**Culture supernatant proteins of Staphylococcus aureus NCTC 8325, DMSO vehicle (rows 1–200 of 801)**

Wild-type S. aureus NCTC 8325 was grown for 5 h, resuspended at a fixed density in fresh medium and incubated with DMSO vehicle for 75 min. This served as the vehicle control in a study of sorafenib and its more potent analog PK150 as antibiotics. Proteins in the filtered supernatant were precipitated and measured.

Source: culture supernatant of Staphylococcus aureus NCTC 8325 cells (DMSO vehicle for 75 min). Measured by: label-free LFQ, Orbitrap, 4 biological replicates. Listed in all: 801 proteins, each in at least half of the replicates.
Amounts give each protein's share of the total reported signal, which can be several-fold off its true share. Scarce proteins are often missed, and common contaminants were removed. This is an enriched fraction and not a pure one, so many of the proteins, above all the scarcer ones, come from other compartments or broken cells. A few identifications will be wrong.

symbol	name	share (%)
atl	Bifunctional autolysin	6.2
sdrD	Serine-aspartate repeat-containing protein D	3.3
ltaS	Lipoteichoic acid synthase	3.2
tuf	Elongation factor Tu	3.2
isaA	Probable transglycosylase IsaA	3.1
pflB	Formate acetyltransferase	3.1
SAOUHSC_00094	Uncharacterized protein SAOUHSC_00094	3
SAOUHSC_00897	GP-PDE domain-containing protein	2.8
fusA	Elongation factor G	2.6
ssaA2	Staphylococcal secretory antigen ssaA2	2.3
SAOUHSC_02979	N-acetylmuramoyl-L-alanine amidase domain-containing protein SAOUHSC_02979	1.6
SAOUHSC_00671	Probable autolysin SsaALP	1.6
rocA	1-pyrroline-5-carboxylate dehydrogenase	1.5
SAOUHSC_00617	Uncharacterized protein	1.4
ahpC	Alkyl hydroperoxide reductase C	1
eno	Enolase	0.98
SAOUHSC_01043	Dihydrolipoyl dehydrogenase	0.98
rplB	Large ribosomal subunit protein uL2	0.86
fhs	Formate--tetrahydrofolate ligase	0.81
SAOUHSC_01337	Transketolase	0.81
tig	Trigger factor	0.79
deoD	Purine nucleoside phosphorylase DeoD-type	0.76
adh	Alcohol dehydrogenase	0.74
rpoC	DNA-directed RNA polymerase subunit beta'	0.73
dnaK	Chaperone protein DnaK	0.71
SAOUHSC_02576	Secretory antigen SsaA, putative	0.68
sbi	Immunoglobulin-binding protein Sbi	0.68
SAOUHSC_00574	Phosphate acetyltransferase	0.68
rpoB	DNA-directed RNA polymerase subunit beta	0.63
rocD	Ornithine aminotransferase	0.62
SAOUHSC_01218	Succinyl-CoA ligase	0.62
aldA	Putative aldehyde dehydrogenase AldA	0.61
SAOUHSC_00795	Glyceraldehyde-3-phosphate dehydrogenase	0.6
SAOUHSC_01347	Aconitate hydratase 1	0.57
SAOUHSC_00284	5-nucleotidase, lipoprotein e(P4) family	0.57
lip2	Lipase 2	0.56
SAOUHSC_00400	FKLRK protein	0.55
SAOUHSC_01114	Fibrinogen-binding protein	0.55
lytM	Glycyl-glycine endopeptidase LytM	0.5
sdrC	Serine-aspartate repeat-containing protein C	0.49
rplM	Large ribosomal subunit protein uL13	0.49
ldh2	L-lactate dehydrogenase 2	0.49
SAOUHSC_01041	Pyruvate dehydrogenase complex, E1 component, pyruvate dehydrogenase beta subunit, putative	0.47
pckA	Phosphoenolpyruvate carboxykinase (ATP)	0.45
rpsP	Small ribosomal subunit protein bS16	0.45
SAOUHSC_01064	Pyruvate carboxylase	0.43
SAOUHSC_00921	3-oxoacyl-[acyl-carrier-protein] synthase 2	0.43
rplO	Large ribosomal subunit protein uL15	0.41
SAOUHSC_01040	Pyruvate dehydrogenase complex, E1 component, alpha subunit, putative	0.41
SAOUHSC_00895	Glutamate dehydrogenase	0.41
SAOUHSC_02366	Fructose-bisphosphate aldolase	0.41
lipA	Lipase 1	0.4
SAOUHSC_01493	30S ribosomal protein S1, putative	0.39
SAOUHSC_01042	Dihydrolipoamide S-acetyltransferase component of pyruvate dehydrogenase complex E2, putative	0.39
SAOUHSC_02171	Staphylokinase, putative	0.37
sl11	Staphylococcal superantigen-like 11	0.37
SAOUHSC_02161	MHC class II analog protein	0.37
SAOUHSC_01287	Glutamine synthetase	0.37
clfB	Clumping factor B	0.36
fda	Fructose-bisphosphate aldolase class 1	0.36
rplF	Large ribosomal subunit protein uL6	0.34
SAOUHSC_00192	Coagulase	0.33
SAOUHSC_00906	Uncharacterized protein SAOUHSC_00906	0.33
rplY	50S ribosomal protein L25	0.33
gcvPB	Probable glycine dehydrogenase (decarboxylating) subunit 2	0.32
guaB	Inosine-5'-monophosphate dehydrogenase	0.31
SAOUHSC_00488	Cysteine synthase	0.31
tsf	Elongation factor Ts	0.3
katA	Catalase	0.3
pdp	Pyrimidine-nucleoside phosphorylase	0.29
cspA	Cold shock protein CspA	0.27
SAOUHSC_02243	Uncharacterized leukocidin-like protein 2	0.27
pgi	Glucose-6-phosphate isomerase	0.27
ackA	Acetate kinase	0.27
SAOUHSC_00532	Putative pyridoxal phosphate-dependent acyltransferase	0.27
gltX	Glutamate--tRNA ligase	0.27
odhA	2-oxoglutarate dehydrogenase E1 component	0.27
ileS	Isoleucine--tRNA ligase	0.26
ald2	Alanine dehydrogenase 2	0.26
SAOUHSC_01605	6-phosphogluconate dehydrogenase, decarboxylating	0.26
rplU	Large ribosomal subunit protein bL21	0.25
glpK	Glycerol kinase	0.25
gcvPA	Probable glycine dehydrogenase (decarboxylating) subunit 1	0.25
greA	Transcription elongation factor GreA	0.25
pyk	Pyruvate kinase	0.23
atpD	ATP synthase subunit beta	0.23
clpC	ATP-dependent Clp protease ATP-binding subunit ClpC	0.23
ldh1	L-lactate dehydrogenase 1	0.23
deoB	Phosphopentomutase	0.23
efp	Elongation factor P	0.23
SAOUHSC_00153	Indolepyruvate decarboxylase, putative	0.23
rpmE2	Large ribosomal subunit protein bL31B	0.23
gatB	Aspartyl/glutamyl-tRNA(Asn/Gln) amidotransferase subunit B	0.23
sodA	Superoxide dismutase [Mn] 1	0.22
SAOUHSC_00253	Uncharacterized protein	0.22
serS	Serine--tRNA ligase	0.22
pnp	Polyribonucleotide nucleotidyltransferase	0.22
sucC	Succinate--CoA ligase [ADP-forming] subunit beta	0.22
rpsD	Small ribosomal subunit protein uS4	0.21
SAOUHSC_01467	Penicillin-binding protein 2	0.21
SAOUHSC_00536	Branched-chain-amino-acid aminotransferase	0.21
rpoA	DNA-directed RNA polymerase subunit alpha	0.2
SAOUHSC_00025	Gram-positive cocci surface proteins LPxTG domain-containing protein	0.2
SAOUHSC_02241	Uncharacterized leukocidin-like protein 1	0.2
rpsS	Small ribosomal subunit protein uS19	0.2
SAOUHSC_01029	Phosphoenolpyruvate-protein phosphotransferase	0.2
SAOUHSC_01626	Proline dipeptidase, putative	0.2
glpD	Aerobic glycerol-3-phosphate dehydrogenase	0.2
mqo	Probable malate:quinone oxidoreductase	0.19
SAOUHSC_00204	Globin domain protein	0.19
ald1	Alanine dehydrogenase 1	0.19
SAOUHSC_02425	UPF0457 protein SAOUHSC_02425	0.19
SAOUHSC_02933	Betaine aldehyde dehydrogenase	0.19
rplC	Large ribosomal subunit protein uL3	0.18
SAOUHSC_01867	D-alanine aminotransferase	0.18
esaA	Type VII secretion system accessory factor EsaA	0.18
SAOUHSC_01868	Putative dipeptidase SAOUHSC_01868	0.18
glmS	Glutamine--fructose-6-phosphate aminotransferase [isomerizing]	0.17
ftsZ	Cell division protein FtsZ	0.17
rplV	Large ribosomal subunit protein uL22	0.17
SAOUHSC_01759	Cell shape-determining protein MreC	0.17
SAOUHSC_01815	UPF0173 metal-dependent hydrolase SAOUHSC_01815	0.17
rpmA	Large ribosomal subunit protein bL27	0.17
SAOUHSC_01490	DNA-binding protein HU, putative	0.16
hpf	Ribosome hibernation promotion factor	0.16
rplQ	Large ribosomal subunit protein bL17	0.16
pgk	Phosphoglycerate kinase	0.16
SAOUHSC_00634	ABC transporter, substrate-binding protein, putative	0.16
SAOUHSC_01652	Penicillin-binding protein 3	0.16
atpA	ATP synthase subunit alpha	0.16
thrS	Threonine--tRNA ligase	0.15
SAOUHSC_00256	Peptidase C51 domain-containing protein	0.15
ahpF	Alkyl hydroperoxide reductase subunit F	0.15
tdcB	L-threonine dehydratase catabolic TdcB	0.15
pyrG	CTP synthase	0.15
qoxA	Probable quinol oxidase subunit 2	0.15
SAOUHSC_00997	Uncharacterized protein SAOUHSC_00997	0.14
infB	Translation initiation factor IF-2	0.14
SAOUHSC_01819	Putative universal stress protein SAOUHSC_01819	0.14
dltA	D-alanine--D-alanyl carrier protein ligase	0.14
rplA	Large ribosomal subunit protein uL1	0.14
SAOUHSC_01028	Phosphocarrier protein hpr, putative	0.14
guaA	GMP synthase [glutamine-hydrolyzing]	0.14
SAOUHSC_00002	DNA polymerase III subunit beta	0.14
SAOUHSC_02830	D-lactate dehydrogenase, putative	0.14
fumC	Fumarate hydratase class II	0.13
metG	Methionine--tRNA ligase	0.13
gatA	Glutamyl-tRNA(Gln) amidotransferase subunit A	0.13
fabH	Beta-ketoacyl-[acyl-carrier-protein] synthase III	0.13
valS	Valine--tRNA ligase	0.13
glyQS	Glycine--tRNA ligase	0.13
gcvH	Glycine cleavage system H protein	0.13
SAOUHSC_00851	Iron-sulfur cluster assembly SufBD family protein SAOUHSC_00851	0.12
SAOUHSC_02971	Aureolysin, putative	0.12
hlgB	Gamma-hemolysin component B	0.12
rplS	Large ribosomal subunit protein bL19	0.12
pheT	Phenylalanine--tRNA ligase beta subunit	0.12
SAOUHSC_00937	Oligoendopeptidase F	0.12
hutU	Urocanate hydratase	0.12
asnS	Asparagine--tRNA ligase	0.12
sasG	Surface protein G	0.11
argS	Arginine--tRNA ligase	0.11
ftsA	Cell division protein FtsA	0.11
folD	Bifunctional protein FolD	0.11
cdr	Coenzyme A disulfide reductase	0.1
SAOUHSC_02699	Amino acid ABC transporter substrate-binding protein	0.1
SAOUHSC_00891	Putative peptidyl-prolyl cis-trans isomerase	0.1
rplX	Large ribosomal subunit protein uL24	0.1
isdA	Iron-regulated surface determinant protein A	0.1
sceD	Probable transglycosylase SceD	0.1
SAOUHSC_00893	FMN oxidoreductase, putative	0.098
sspB	Staphopain B	0.096
rplI	Large ribosomal subunit protein bL9	0.093
hemL1	Glutamate-1-semialdehyde 2,1-aminomutase 1	0.093
gpmI	2,3-bisphosphoglycerate-independent phosphoglycerate mutase	0.093
glyA	Serine hydroxymethyltransferase	0.092
SAOUHSC_01810	NADP-dependent malic enzyme, putative	0.092
ssaA	Staphylococcal secretory antigen SsaA	0.09
SAOUHSC_01058	GTP-binding protein TypA, putative	0.089
leuS	Leucine--tRNA ligase	0.089
SAOUHSC_00704	Uncharacterized protein	0.089
SAOUHSC_00785	Thioredoxin reductase	0.085
groEL	Chaperonin GroEL	0.084
SAOUHSC_00603	NADP-dependent oxidoreductase domain-containing protein	0.084
parC	DNA topoisomerase 4 subunit A	0.084
SAOUHSC_02860	HMG-CoA synthase, putative	0.083
SAOUHSC_01180	Lipoprotein	0.082
SAOUHSC_01104	Succinate dehydrogenase, flavoprotein chain TC0881, putative	0.08
SAOUHSC_00074	Periplasmic binding protein, putative	0.08
rplE	Large ribosomal subunit protein uL5	0.079
SAOUHSC_01430	Phosphotransferase system enzyme IIA, putative	0.079
adk	Adenylate kinase	0.077
prfA	Peptide chain release factor 1	0.076
glmU	Bifunctional protein GlmU	0.075
SAOUHSC_00336	Probable acetyl-CoA acyltransferase	0.075
hly	Alpha-hemolysin	0.075
rpsE	Small ribosomal subunit protein uS5	0.075
ebpS	Elastin-binding protein EbpS	0.074
SAOUHSC_00405	Uncharacterized lipoprotein SAOUHSC_00405	0.074
rpmG1	Large ribosomal subunit protein bL33A	0.074

The bifunctional autolysin Atl heads the list, followed by cell-wall-associated and released proteins such as SdrD, IsaA, SsaA-family antigens and the cleaved extracellular domain of lipoteichoic acid synthase. Many cytoplasmic enzymes, including formate acetyltransferase, elongation factors and ribosomal proteins, are also present, as is usual for staphylococcal culture supernatants. Values are each protein's share of the total measured signal, not absolute amounts.